== Gucy2f – Retinal guanylyl cyclase 2 in Mus musculus ==

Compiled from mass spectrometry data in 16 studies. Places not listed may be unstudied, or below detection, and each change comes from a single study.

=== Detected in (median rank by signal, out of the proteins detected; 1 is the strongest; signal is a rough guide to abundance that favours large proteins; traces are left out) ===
cardiomyocytes  no. 760 of 5500 (1 study)
retina  no. 1300 of 4500 (9 studies, middle half 1200 to 1800)
neural retina  no. 2500 of 6200 (2 studies, 1900 to 3100)

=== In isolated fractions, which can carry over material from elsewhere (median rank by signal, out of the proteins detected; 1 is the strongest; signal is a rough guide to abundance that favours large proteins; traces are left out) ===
retina, membranes  no. 400 of 4200 (1 study)
retina photoreceptor segments, photoreceptor segments  no. 350 of 3000 (1 study)

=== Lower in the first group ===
AdipoR1 knockout vs wild type [neural retina of mice]: quantified only in WT retina (n=6)
Rho P23H/WT retinitis pigmentosa model vs wild type [retinas of adult C57BL/6J mice]: 2.2× (n=8)

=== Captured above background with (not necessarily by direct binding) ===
wild-type Cplx4 peptide pull-down vs SNARE-binding-deficient mutant Cplx4 peptide pull-down [Cplx4 peptide affinity purifications from detergent extracts of adult mouse retina]: 4.4× (n=6, technical repeats)

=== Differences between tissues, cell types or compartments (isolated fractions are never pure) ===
outer nuclear layer vs photoreceptor segments, in control mice [Mus musculus]: 5.5× lower (n=6)